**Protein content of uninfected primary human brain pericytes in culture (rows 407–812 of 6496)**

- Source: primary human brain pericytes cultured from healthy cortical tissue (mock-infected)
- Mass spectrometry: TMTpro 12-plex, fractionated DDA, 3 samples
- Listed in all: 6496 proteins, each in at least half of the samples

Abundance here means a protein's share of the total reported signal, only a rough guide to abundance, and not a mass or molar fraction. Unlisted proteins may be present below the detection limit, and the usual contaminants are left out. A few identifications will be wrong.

- DCTN1 (Dynactin subunit 1) [0.052%]
- TGFBI (Transforming growth factor-beta-induced protein ig-h3) [0.052%]
- ARPC3 (Actin-related protein 2/3 complex subunit 3) [0.051%]
- TOP1 (DNA topoisomerase 1) [0.051%]
- MARS1 (Methionine--tRNA ligase, cytoplasmic) [0.051%]
- REEP5 (Receptor expression-enhancing protein 5) [0.051%]
- RAN (GTP-binding nuclear protein Ran) [0.051%]
- IFIT3 (Interferon-induced protein with tetratricopeptide repeats 3) [0.051%]
- YARS1 (Tyrosine--tRNA ligase, cytoplasmic) [0.051%]
- PSMA7 (Proteasome subunit alpha type-7) [0.051%]
- PSMA1 (Proteasome subunit alpha type-1) [0.051%]
- RIGI (Antiviral innate immune response receptor RIG-I) [0.051%]
- SERBP1 (SERPINE1 mRNA-binding protein 1) [0.051%]
- SRSF3 (Serine/arginine-rich splicing factor 3) [0.051%]
- AARS1 (Alanine--tRNA ligase, cytoplasmic) [0.05%]
- RPS10 (Small ribosomal subunit protein eS10) [0.05%]
- LAMA5 (Laminin subunit alpha-5) [0.05%]
- RO60 (RNA-binding protein RO60) [0.05%]
- TMEM43 (Transmembrane protein 43) [0.05%]
- TARS1 (Threonine--tRNA ligase 1, cytoplasmic) [0.05%]
- APOE (Apolipoprotein E) [0.05%]
- FUBP1 (Far upstream element-binding protein 1) [0.05%]
- RPL18 (Large ribosomal subunit protein eL18) [0.049%]
- PCNA (Proliferating cell nuclear antigen) [0.049%]
- RPL10 (Large ribosomal subunit protein uL16) [0.049%]
- RPLP0 (Large ribosomal subunit protein uL10) [0.049%]
- DARS1 (Aspartate--tRNA ligase, cytoplasmic) [0.049%]
- NRP1 (Neuropilin-1) [0.049%]
- XPO1 (Exportin-1) [0.049%]
- SUCLG2 (Succinate--CoA ligase [GDP-forming] subunit beta, mitochondrial) [0.049%]
- PPP2R1A (Serine/threonine-protein phosphatase 2A 65 kDa regulatory subunit A alpha isoform) [0.049%]
- EIF3B (Eukaryotic translation initiation factor 3 subunit B) [0.049%]
- CRYZ (Quinone oxidoreductase) [0.049%]
- ITGAV (Integrin alpha-V) [0.049%]
- CNP (2',3'-cyclic-nucleotide 3'-phosphodiesterase) [0.049%]
- LETM1 (Mitochondrial proton/calcium exchanger protein) [0.049%]
- GSTO1 (Glutathione S-transferase omega-1) [0.049%]
- FARSB (Phenylalanine--tRNA ligase beta subunit) [0.049%]
- RPL17 (Large ribosomal subunit protein uL22) [0.048%]
- RPL34 (Large ribosomal subunit protein eL34) [0.048%]
- RNH1 (Ribonuclease inhibitor) [0.048%]
- RPS24 (Small ribosomal subunit protein eS24) [0.048%]
- ANXA4 (Annexin A4) [0.048%]
- HMGB1 (High mobility group protein B1) [0.048%]
- H6PD (GDH/6PGL endoplasmic bifunctional protein) [0.048%]
- CAPRIN1 (Caprin-1) [0.048%]
- PSMC1 (26S proteasome regulatory subunit 4) [0.048%]
- RPL31 (Large ribosomal subunit protein eL31) [0.048%]
- STT3A (Dolichyl-diphosphooligosaccharide--protein glycosyltransferase subunit STT3A) [0.048%]
- SUPT16H (FACT complex subunit SPT16) [0.048%]
- NPC2 (NPC intracellular cholesterol transporter 2) [0.048%]
- CAPN1 (Calpain-1 catalytic subunit) [0.048%]
- HDGF (Hepatoma-derived growth factor) [0.048%]
- PSMA4 (Proteasome subunit alpha type-4) [0.048%]
- TMED10 (Transmembrane emp24 domain-containing protein 10) [0.048%]
- FAH (Fumarylacetoacetase) [0.048%]
- COLGALT1 (Procollagen galactosyltransferase 1) [0.047%]
- NOLC1 (Nucleolar and coiled-body phosphoprotein 1) [0.047%]
- OXCT1 (Succinyl-CoA:3-ketoacid coenzyme A transferase 1, mitochondrial) [0.047%]
- MTDH (Protein LYRIC) [0.047%]
- ISG15 (Ubiquitin-like protein ISG15) [0.047%]
- CSDE1 (Cold shock domain-containing protein E1) [0.047%]
- MACF1 (Microtubule-actin cross-linking factor 1, isoforms 1/2/3/4/5) [0.047%]
- SF3B2 (Splicing factor 3B subunit 2) [0.047%]
- PSMC6 (26S proteasome regulatory subunit 10B) [0.047%]
- USO1 (General vesicular transport factor p115) [0.047%]
- SNRNP70 (U1 small nuclear ribonucleoprotein 70 kDa) [0.047%]
- ERGIC1 (Endoplasmic reticulum-Golgi intermediate compartment protein 1) [0.047%]
- PLOD3 (Multifunctional procollagen lysine hydroxylase and glycosyltransferase LH3) [0.046%]
- RPL11 (Large ribosomal subunit protein uL5) [0.046%]
- TCOF1 (Treacle protein) [0.046%]
- NSF (Vesicle-fusing ATPase) [0.046%]
- PYGL (Glycogen phosphorylase, liver form) [0.046%]
- ATL3 (Atlastin-3) [0.046%]
- RBMX (RNA-binding motif protein, X chromosome) [0.046%]
- ERP44 (Endoplasmic reticulum resident protein 44) [0.046%]
- RPS25 (Small ribosomal subunit protein eS25) [0.046%]
- GTF2I (General transcription factor II-I) [0.046%]
- DDX46 (Probable ATP-dependent RNA helicase DDX46) [0.046%]
- HNRNPF (Heterogeneous nuclear ribonucleoprotein F) [0.046%]
- SSBP1 (Single-stranded DNA-binding protein, mitochondrial) [0.045%]
- NOP56 (Nucleolar protein 56) [0.045%]
- AK2 (Adenylate kinase 2, mitochondrial) [0.045%]
- CSE1L (Exportin-2) [0.045%]
- AKR1A1 (Aldo-keto reductase family 1 member A1) [0.045%]
- ERAP2 (Endoplasmic reticulum aminopeptidase 2) [0.045%]
- DHX15 (ATP-dependent RNA helicase DHX15) [0.045%]
- SRP72 (Signal recognition particle subunit SRP72) [0.045%]
- AP2A1 (AP-2 complex subunit alpha-1) [0.045%]
- RSL1D1 (Ribosomal L1 domain-containing protein 1) [0.045%]
- OPA1 (Dynamin-like GTPase OPA1, mitochondrial) [0.045%]
- PSMC5 (26S proteasome regulatory subunit 8) [0.045%]
- IDH3A (Isocitrate dehydrogenase [NAD] subunit alpha, mitochondrial) [0.044%]
- PSMC3 (26S proteasome regulatory subunit 6A) [0.044%]
- WARS1 (Tryptophan--tRNA ligase, cytoplasmic) [0.044%]
- ERP29 (Endoplasmic reticulum resident protein 29) [0.044%]
- ABCE1 (ATP-binding cassette sub-family E member 1) [0.044%]
- NNMT (Nicotinamide N-methyltransferase) [0.044%]
- PSMD11 (26S proteasome non-ATPase regulatory subunit 11) [0.044%]
- PPA1 (Inorganic pyrophosphatase) [0.044%]
- PSMC4 (26S proteasome regulatory subunit 6B) [0.044%]
- RANBP2 (E3 SUMO-protein ligase RanBP2) [0.044%]
- ANXA7 (Annexin A7) [0.044%]
- FBL (rRNA 2'-O-methyltransferase fibrillarin) [0.044%]
- PSMA2 (Proteasome subunit alpha type-2) [0.044%]
- PDHA1 (Pyruvate dehydrogenase E1 component subunit alpha, somatic form, mitochondrial) [0.043%]
- RPS15A (Small ribosomal subunit protein uS8) [0.043%]
- RPS7 (Small ribosomal subunit protein eS7) [0.043%]
- TECR (Very-long-chain enoyl-CoA reductase) [0.043%]
- PRPF19 (Pre-mRNA-processing factor 19) [0.043%]
- LAMB1 (Laminin subunit beta-1) [0.043%]
- LGALS3BP (Galectin-3-binding protein) [0.043%]
- STRAP (Serine-threonine kinase receptor-associated protein) [0.043%]
- GALNT2 (Polypeptide N-acetylgalactosaminyltransferase 2) [0.043%]
- LGALS3 (Galectin-3) [0.043%]
- PREP (Prolyl endopeptidase) [0.043%]
- DSTN (Destrin) [0.043%]
- HARS1 (Histidine--tRNA ligase, cytoplasmic) [0.043%]
- CNN3 (Calponin-3) [0.043%]
- CDC42 (Cell division control protein 42 homolog) [0.043%]
- RPL23 (Large ribosomal subunit protein uL14) [0.043%]
- SMC3 (Structural maintenance of chromosomes protein 3) [0.043%]
- SNX2 (Sorting nexin-2) [0.043%]
- SEC61A1 (Protein transport protein Sec61 subunit alpha isoform 1) [0.043%]
- EFTUD2 (116 kDa U5 small nuclear ribonucleoprotein component) [0.043%]
- ETFA (Electron transfer flavoprotein subunit alpha, mitochondrial) [0.043%]
- HNRNPUL2 (Heterogeneous nuclear ribonucleoprotein U-like protein 2) [0.042%]
- RPL27A (Large ribosomal subunit protein uL15) [0.042%]
- SLC25A1 (Tricarboxylate transport protein, mitochondrial) [0.042%]
- SFXN1 (Sideroflexin-1) [0.042%]
- CDC37 (Hsp90 co-chaperone Cdc37) [0.042%]
- PSMD6 (26S proteasome non-ATPase regulatory subunit 6) [0.042%]
- SUCLA2 (Succinate--CoA ligase [ADP-forming] subunit beta, mitochondrial) [0.042%]
- MRC2 (C-type mannose receptor 2) [0.042%]
- ME1 (NADP-dependent malic enzyme) [0.042%]
- IMPDH2 (Inosine-5'-monophosphate dehydrogenase 2) [0.042%]
- GBA1 (Lysosomal acid glucosylceramidase) [0.042%]
- PRDX4 (Peroxiredoxin-4) [0.041%]
- BCLAF1 (Bcl-2-associated transcription factor 1) [0.041%]
- MGST3 (Glutathione S-transferase 3, mitochondrial) [0.041%]
- SRRT (Serrate RNA effector molecule homolog) [0.041%]
- SNX6 (Sorting nexin-6) [0.041%]
- TRAP1 (Heat shock protein 75 kDa, mitochondrial) [0.041%]
- KIF5B (Kinesin-1 heavy chain) [0.041%]
- UBA6 (Ubiquitin-like modifier-activating enzyme 6) [0.041%]
- DLD (Dihydrolipoyl dehydrogenase, mitochondrial) [0.041%]
- FKBP3 (Peptidyl-prolyl cis-trans isomerase FKBP3) [0.04%]
- HMGA1 (High mobility group protein HMG-I/HMG-Y) [0.04%]
- PSMD13 (26S proteasome non-ATPase regulatory subunit 13) [0.04%]
- AP3B1 (AP-3 complex subunit beta-1) [0.04%]
- ITPR3 (Inositol 1,4,5-trisphosphate-gated calcium channel ITPR3) [0.04%]
- NUDC (Nuclear migration protein nudC) [0.04%]
- FLOT2 (Flotillin-2) [0.04%]
- FKBP9 (Peptidyl-prolyl cis-trans isomerase FKBP9) [0.04%]
- EIF3E (Eukaryotic translation initiation factor 3 subunit E) [0.04%]
- PLOD1 (Procollagen-lysine,2-oxoglutarate 5-dioxygenase 1) [0.04%]
- ATP5PD (ATP synthase peripheral stalk subunit d, mitochondrial) [0.04%]
- SDHA (Succinate dehydrogenase [ubiquinone] flavoprotein subunit, mitochondrial) [0.04%]
- ATP5F1E (ATP synthase F(1) complex subunit epsilon, mitochondrial) [0.04%]
- RPS5 (Small ribosomal subunit protein uS7) [0.04%]
- NAA15 (N-alpha-acetyltransferase 15, NatA auxiliary subunit) [0.04%]
- PNPT1 (Polyribonucleotide nucleotidyltransferase 1, mitochondrial) [0.04%]
- POR (NADPH--cytochrome P450 reductase) [0.04%]
- EIF2S1 (Eukaryotic translation initiation factor 2 subunit 1) [0.039%]
- CAD (Multifunctional protein CAD) [0.039%]
- HMGB2 (High mobility group protein B2) [0.039%]
- SEC23A (Protein transport protein Sec23A) [0.039%]
- ATP5PB (ATP synthase peripheral stalk subunit b, mitochondrial) [0.039%]
- GSTK1 (Glutathione S-transferase kappa 1) [0.039%]
- SARS1 (Serine--tRNA ligase, cytoplasmic) [0.039%]
- HLA-A (HLA class I histocompatibility antigen, A alpha chain) [0.039%]
- SSRP1 (FACT complex subunit SSRP1) [0.039%]
- DNM1L (Dynamin-1-like protein) [0.039%]
- OLA1 (Obg-like ATPase 1) [0.039%]
- LONP1 (Lon protease homolog, mitochondrial) [0.039%]
- PDLIM1 (PDZ and LIM domain protein 1) [0.039%]
- VAT1 (Synaptic vesicle membrane protein VAT-1 homolog) [0.039%]
- USP5 (Ubiquitin carboxyl-terminal hydrolase 5) [0.039%]
- UBR4 (E3 ubiquitin-protein ligase UBR4) [0.039%]
- HEXB (Beta-hexosaminidase subunit beta) [0.039%]
- CNDP2 (Cytosolic non-specific dipeptidase) [0.039%]
- CARS1 (Cysteine--tRNA ligase, cytoplasmic) [0.038%]
- EIF4A1 (Eukaryotic initiation factor 4A-I) [0.038%]
- DSP (Desmoplakin) [0.038%]
- ABCC1 (Multidrug resistance-associated protein 1) [0.038%]
- SF3A1 (Splicing factor 3A subunit 1) [0.038%]
- AKR1C3 (Aldo-keto reductase family 1 member C3) [0.038%]
- EIF4G2 (Eukaryotic translation initiation factor 4 gamma 2) [0.038%]
- HNRNPDL (Heterogeneous nuclear ribonucleoprotein D-like) [0.038%]
- STOML2 (Stomatin-like protein 2, mitochondrial) [0.038%]
- P3H1 (Prolyl 3-hydroxylase 1) [0.038%]
- RAB14 (Ras-related protein Rab-14) [0.038%]
- CD44 (CD44 antigen) [0.038%]
- EEF1D (Elongation factor 1-delta) [0.038%]
- SMC1A (Structural maintenance of chromosomes protein 1A) [0.038%]
- CAST (Calpastatin) [0.038%]
- HK2 (Hexokinase-2) [0.038%]
- CHCHD3 (MICOS complex subunit MIC19) [0.037%]
- RPSA (Small ribosomal subunit protein uS2) [0.037%]
- DDX17 (Probable ATP-dependent RNA helicase DDX17) [0.037%]
- ARPC5 (Actin-related protein 2/3 complex subunit 5) [0.037%]
- NUDT21 (Cleavage and polyadenylation specificity factor subunit 5) [0.037%]
- RPL27 (Large ribosomal subunit protein eL27) [0.037%]
- NANS (N-acetylneuraminate-9-phosphate synthase) [0.037%]
- PFKL (ATP-dependent 6-phosphofructokinase, liver type) [0.037%]
- EIF4B (Eukaryotic translation initiation factor 4B) [0.037%]
- LMAN2 (Vesicular integral-membrane protein VIP36) [0.037%]
- NDUFS1 (NADH-ubiquinone oxidoreductase 75 kDa subunit, mitochondrial) [0.037%]
- FLOT1 (Flotillin-1) [0.037%]
- LAMB2 (Laminin subunit beta-2) [0.037%]
- ACOT7 (Cytosolic acyl coenzyme A thioester hydrolase) [0.037%]
- ILK (Scaffold protein ILK) [0.037%]
- LIMA1 (LIM domain and actin-binding protein 1) [0.037%]
- PARP9 (Protein mono-ADP-ribosyltransferase PARP9) [0.037%]
- KHDRBS1 (KH domain-containing, RNA-binding, signal transduction-associated protein 1) [0.037%]
- ACOT9 (Acyl-coenzyme A thioesterase 9, mitochondrial) [0.037%]
- EIF3I (Eukaryotic translation initiation factor 3 subunit I) [0.037%]
- CORO1B (Coronin-1B) [0.037%]
- UQCRC1 (Cytochrome b-c1 complex subunit 1, mitochondrial) [0.037%]
- PSIP1 (PC4 and SFRS1-interacting protein) [0.037%]
- PTMA (Prothymosin alpha) [0.037%]
- HSDL2 (Hydroxysteroid dehydrogenase-like protein 2) [0.036%]
- PACSIN2 (Protein kinase C and casein kinase substrate in neurons protein 2) [0.036%]
- PRRC1 (Protein PRRC1) [0.036%]
- SCARB2 (Lysosome membrane protein 2) [0.036%]
- CCAR2 (Cell cycle and apoptosis regulator protein 2) [0.036%]
- SLC25A5 (ADP/ATP translocase 2) [0.036%]
- ZMPSTE24 (CAAX prenyl protease 1 homolog) [0.036%]
- UPF1 (Regulator of nonsense transcripts 1) [0.036%]
- RAB1A (Ras-related protein Rab-1A) [0.036%]
- SEC22B (Vesicle-trafficking protein SEC22b) [0.036%]
- COTL1 (Coactosin-like protein) [0.036%]
- ECH1 (Delta(3,5)-Delta(2,4)-dienoyl-CoA isomerase, mitochondrial) [0.036%]
- EIF4A3 (Eukaryotic initiation factor 4A-III) [0.036%]
- DLAT (Dihydrolipoyllysine-residue acetyltransferase component of pyruvate dehydrogenase complex, mitochondrial) [0.036%]
- LARP1 (La-related protein 1) [0.035%]
- SRP68 (Signal recognition particle subunit SRP68) [0.035%]
- SLFN5 (Schlafen family member 5) [0.035%]
- ATP1B3 (Sodium/potassium-transporting ATPase subunit beta-3) [0.035%]
- U2AF2 (Splicing factor U2AF 65 kDa subunit) [0.035%]
- MANF (Mesencephalic astrocyte-derived neurotrophic factor) [0.035%]
- RPL9 (Large ribosomal subunit protein uL6) [0.035%]
- TRIM25 (E3 ubiquitin/ISG15 ligase TRIM25) [0.035%]
- UBE2N (Ubiquitin-conjugating enzyme E2 N) [0.035%]
- SEC24C (Protein transport protein Sec24C) [0.035%]
- NDUFS2 (NADH dehydrogenase [ubiquinone] iron-sulfur protein 2, mitochondrial) [0.035%]
- HMGN2 (Non-histone chromosomal protein HMG-17) [0.035%]
- PRCP (Lysosomal Pro-X carboxypeptidase) [0.035%]
- HTRA1 (Serine protease HTRA1) [0.035%]
- RAB13 (Ras-related protein Rab-13) [0.035%]
- CTNNA1 (Catenin alpha-1) [0.035%]
- G3BP1 (Ras GTPase-activating protein-binding protein 1) [0.035%]
- RPL30 (Large ribosomal subunit protein eL30) [0.034%]
- ATP2B1 (Plasma membrane calcium-transporting ATPase 1) [0.034%]
- DDX21 (Nucleolar RNA helicase 2) [0.034%]
- RPL22 (Large ribosomal subunit protein eL22) [0.034%]
- DBNL (Drebrin-like protein) [0.034%]
- TCERG1 (Transcription elongation regulator 1) [0.034%]
- CPD (Carboxypeptidase D) [0.034%]
- CPNE3 (Copine-3) [0.034%]
- TPP2 (Tripeptidyl-peptidase 2) [0.034%]
- EIF5B (Eukaryotic translation initiation factor 5B) [0.034%]
- SUCLG1 (Succinate--CoA ligase [ADP/GDP-forming] subunit alpha, mitochondrial) [0.034%]
- OAT (Ornithine aminotransferase, mitochondrial) [0.034%]
- MCM2 (DNA replication licensing factor MCM2) [0.034%]
- PGM2 (Phosphopentomutase) [0.034%]
- ME2 (NAD-dependent malic enzyme, mitochondrial) [0.034%]
- ACIN1 (Apoptotic chromatin condensation inducer in the nucleus) [0.034%]
- PSMB7 (Proteasome subunit beta type-7) [0.033%]
- DTX3L (E3 ubiquitin-protein ligase DTX3L) [0.033%]
- SERPINB6 (Serpin B6) [0.033%]
- PSMB1 (Proteasome subunit beta type-1) [0.033%]
- RUVBL1 (RuvB-like 1) [0.033%]
- AFG3L2 (Mitochondrial inner membrane m-AAA protease component AFG3L2) [0.033%]
- DNAJC8 (DnaJ homolog subfamily C member 8) [0.033%]
- GBP1 (Guanylate-binding protein 1) [0.033%]
- TPT1 (Translationally-controlled tumor protein) [0.033%]
- FAM120A (Constitutive coactivator of PPAR-gamma-like protein 1) [0.033%]
- DBI (Acyl-CoA-binding protein) [0.033%]
- AKR1C2 (Aldo-keto reductase family 1 member C2) [0.033%]
- FKBP4 (Peptidyl-prolyl cis-trans isomerase FKBP4) [0.033%]
- ELAVL1 (ELAV-like protein 1) [0.033%]
- LAMP1 (Lysosome-associated membrane glycoprotein 1) [0.033%]
- TMX3 (Protein disulfide-isomerase TMX3) [0.033%]
- UQCRB (Cytochrome b-c1 complex subunit 7) [0.033%]
- RPS21 (Small ribosomal subunit protein eS21) [0.033%]
- EDF1 (Endothelial differentiation-related factor 1) [0.033%]
- LBR (Delta(14)-sterol reductase LBR) [0.033%]
- EIF3L (Eukaryotic translation initiation factor 3 subunit L) [0.033%]
- CRAT (Carnitine O-acetyltransferase) [0.033%]
- PARP14 (Protein mono-ADP-ribosyltransferase PARP14) [0.033%]
- FAM114A1 (Protein NOXP20) [0.033%]
- PSMD14 (26S proteasome non-ATPase regulatory subunit 14) [0.033%]
- PSMC2 (26S proteasome regulatory subunit 7) [0.033%]
- SUB1 (Activated RNA polymerase II transcriptional coactivator p15) [0.032%]
- RPL29 (Large ribosomal subunit protein eL29) [0.032%]
- RTCB (RNA-splicing ligase RtcB homolog) [0.032%]
- SBDS (Ribosome maturation protein SBDS) [0.032%]
- YWHAB (14-3-3 protein beta/alpha) [0.032%]
- RAI14 (Ankycorbin) [0.032%]
- CD59 (CD59 glycoprotein) [0.032%]
- DIAPH1 (Protein diaphanous homolog 1) [0.032%]
- XRN2 (5'-3' exoribonuclease 2) [0.032%]
- DNAJA1 (DnaJ homolog subfamily A member 1) [0.032%]
- RPS23 (Small ribosomal subunit protein uS12) [0.032%]
- TFAM (Transcription factor A, mitochondrial) [0.032%]
- USP14 (Ubiquitin carboxyl-terminal hydrolase 14) [0.032%]
- SH3PXD2B (SH3 and PX domain-containing protein 2B) [0.032%]
- EIF5A (Eukaryotic translation initiation factor 5A-1) [0.032%]
- RAB10 (Ras-related protein Rab-10) [0.032%]
- CTSA (Lysosomal protective protein) [0.032%]
- PSMD12 (26S proteasome non-ATPase regulatory subunit 12) [0.032%]
- MCM3 (DNA replication licensing factor MCM3) [0.032%]
- MOGS (Mannosyl-oligosaccharide glucosidase) [0.032%]
- UFL1 (E3 UFM1-protein ligase 1) [0.032%]
- PRRC2C (Protein PRRC2C) [0.032%]
- SVIL (Supervillin) [0.031%]
- NUCKS1 (Nuclear ubiquitous casein and cyclin-dependent kinase substrate 1) [0.031%]
- PCYOX1 (Prenylcysteine oxidase 1) [0.031%]
- ARHGAP1 (Rho GTPase-activating protein 1) [0.031%]
- ATP6V1B2 (V-type proton ATPase subunit B, brain isoform) [0.031%]
- FTH1 (Ferritin heavy chain) [0.031%]
- HMGCL (Hydroxymethylglutaryl-CoA lyase, mitochondrial) [0.031%]
- TAP2 (Antigen peptide transporter 2) [0.031%]
- GRHPR (Glyoxylate reductase/hydroxypyruvate reductase) [0.031%]
- HNRNPA0 (Heterogeneous nuclear ribonucleoprotein A0) [0.031%]
- GPD2 (Glycerol-3-phosphate dehydrogenase, mitochondrial) [0.031%]
- PDIA5 (Protein disulfide-isomerase A5) [0.031%]
- SDCBP (Syntenin-1) [0.031%]
- LNPEP (Leucyl-cystinyl aminopeptidase) [0.031%]
- PRPF6 (Pre-mRNA-processing factor 6) [0.031%]
- TNKS1BP1 (182 kDa tankyrase-1-binding protein) [0.031%]
- MYDGF (Myeloid-derived growth factor) [0.031%]
- APEX1 (DNA repair nuclease/redox regulator APEX1) [0.031%]
- BLVRA (Biliverdin reductase A) [0.03%]
- YWHAG (14-3-3 protein gamma) [0.03%]
- TPM4 (Tropomyosin alpha-4 chain) [0.03%]
- MYO18A (Unconventional myosin-XVIIIa) [0.03%]
- ARL6IP5 (PRA1 family protein 3) [0.03%]
- CKAP5 (Cytoskeleton-associated protein 5) [0.03%]
- IVD (Isovaleryl-CoA dehydrogenase, mitochondrial) [0.03%]
- SLK (STE20-like serine/threonine-protein kinase) [0.03%]
- PSMA5 (Proteasome subunit alpha type-5) [0.03%]
- NCEH1 (Neutral cholesterol ester hydrolase 1) [0.03%]
- UBTF (Nucleolar transcription factor 1) [0.03%]
- CRYBG1 (Beta/gamma crystallin domain-containing protein 1) [0.03%]
- SRP54 (Signal recognition particle subunit SRP54) [0.03%]
- PURA (Transcriptional activator protein Pur-alpha) [0.03%]
- APEH (Acylamino-acid-releasing enzyme) [0.03%]
- COPS4 (COP9 signalosome complex subunit 4) [0.03%]
- IDE (Insulin-degrading enzyme) [0.03%]
- PLBD2 (Putative phospholipase B-like 2) [0.03%]
- DHRS4 (Dehydrogenase/reductase SDR family member 4) [0.03%]
- STAT3 (Signal transducer and activator of transcription 3) [0.03%]
- NUP93 (Nuclear pore complex protein Nup93) [0.029%]
- VPS35 (Vacuolar protein sorting-associated protein 35) [0.029%]
- STT3B (Dolichyl-diphosphooligosaccharide--protein glycosyltransferase subunit STT3B) [0.029%]
- RALY (RNA-binding protein Raly) [0.029%]
- PRDX5 (Peroxiredoxin-5, mitochondrial) [0.029%]
- SRSF1 (Serine/arginine-rich splicing factor 1) [0.029%]
- DPP3 (Dipeptidyl peptidase 3) [0.029%]
- PHGDH (D-3-phosphoglycerate dehydrogenase) [0.029%]
- RAD23B (UV excision repair protein RAD23 homolog B) [0.029%]
- EPB41L2 (Band 4.1-like protein 2) [0.029%]
- ARPC1A (Actin-related protein 2/3 complex subunit 1A) [0.029%]
- PUF60 (Poly(U)-binding-splicing factor PUF60) [0.029%]
- ZC3HAV1 (Zinc finger CCCH-type antiviral protein 1) [0.029%]
- MYL6 (Myosin light polypeptide 6) [0.029%]
- UBAP2L (Ubiquitin-associated protein 2-like) [0.029%]
- SELENBP1 (Methanethiol oxidase) [0.029%]
- TMED2 (Transmembrane emp24 domain-containing protein 2) [0.029%]
- ALCAM (CD166 antigen) [0.029%]
- PRKCA (Protein kinase C alpha type) [0.029%]
- NDUFS3 (NADH dehydrogenase [ubiquinone] iron-sulfur protein 3, mitochondrial) [0.029%]
- YWHAQ (14-3-3 protein theta) [0.029%]
- PSMB8 (Proteasome subunit beta type-8) [0.029%]
- CAPNS1 (Calpain small subunit 1) [0.029%]
- PPP1R12A (Protein phosphatase 1 regulatory subunit 12A) [0.029%]
- SPCS2 (Signal peptidase complex subunit 2) [0.028%]
- YLPM1 (YLP motif-containing protein 1) [0.028%]
- PEBP1 (Phosphatidylethanolamine-binding protein 1) [0.028%]
- CYC1 (Cytochrome c1, heme protein, mitochondrial) [0.028%]
- ABCD3 (ATP-binding cassette sub-family D member 3) [0.028%]
- H2AZ2 (Histone H2A.V) [0.028%]
- PCBP1 (Poly(rC)-binding protein 1) [0.028%]
- HSPG2 (Basement membrane-specific heparan sulfate proteoglycan core protein) [0.028%]
- DNM2 (Dynamin-2) [0.028%]
- GSS (Glutathione synthetase) [0.028%]
- ST13 (Hsc70-interacting protein) [0.028%]
- API5 (Apoptosis inhibitor 5) [0.028%]
- AKAP12 (A-kinase anchor protein 12) [0.028%]
- ARPC4 (Actin-related protein 2/3 complex subunit 4) [0.028%]
- ECI2 (Enoyl-CoA delta isomerase 2) [0.028%]
- NCKAP1 (Nck-associated protein 1) [0.028%]
- GSN (Gelsolin) [0.028%]
- ACOX1 (Peroxisomal acyl-coenzyme A oxidase 1) [0.028%]
- ARL6IP1 (ADP-ribosylation factor-like protein 6-interacting protein 1) [0.028%]
- SSR4 (Translocon-associated protein subunit delta) [0.028%]
- MESD (LRP chaperone MESD) [0.027%]
- COX6C (Cytochrome c oxidase subunit 6C) [0.027%]
- CAVIN3 (Caveolae-associated protein 3) [0.027%]
- RHOA (Transforming protein RhoA) [0.027%]
- UQCRFS1 (Cytochrome b-c1 complex subunit Rieske, mitochondrial) [0.027%]
- IGF2BP2 (Insulin-like growth factor 2 mRNA-binding protein 2) [0.027%]
- PRKAR1A (cAMP-dependent protein kinase type I-alpha regulatory subunit) [0.027%]
- ESYT2 (Extended synaptotagmin-2) [0.027%]